# Pseudomonas putida rpmH (Large ribosomal subunit protein bL34)

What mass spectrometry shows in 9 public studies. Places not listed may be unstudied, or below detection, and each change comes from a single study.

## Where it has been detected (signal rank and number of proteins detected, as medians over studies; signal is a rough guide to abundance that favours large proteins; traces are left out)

* cultured cells — rank 590 of 2100 (9 studies, middle half 390 to 920)

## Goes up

* 0.5 uM PQQ vs DMSO, start-phase culture — Pseudomonas putida KT2440 cells — 1.7x (n=4)

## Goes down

* CRISPRi of PP_0812, PP_0815 vs control strain — Pseudomonas putida KT2440 isoprenol-producing CRISPRi strains — 2x (n=3)
* CRISPRi PP_0368+PP_0751+PP_0812+PP_0815 vs control strain — Pseudomonas putida KT2440 CRISPRi strains engineered for isoprenol production — 1.9x (n=3)
* CRISPRi PP_0368+PP_0751+PP_0812 vs control strain — Pseudomonas putida KT2440 CRISPRi strains engineered for isoprenol production — 1.5x (n=3)
* CRISPRi PP_0368+PP_0812+PP_0813+PP_0815 vs control strain — Pseudomonas putida KT2440 CRISPRi strains engineered for isoprenol production — 1.6x (n=3)
* CRISPRi PP_0368+PP_0812+PP_0815+PP_2136 vs control strain — Pseudomonas putida KT2440 CRISPRi strains engineered for isoprenol production — 1.6x (n=3); this study has 3 more such comparisons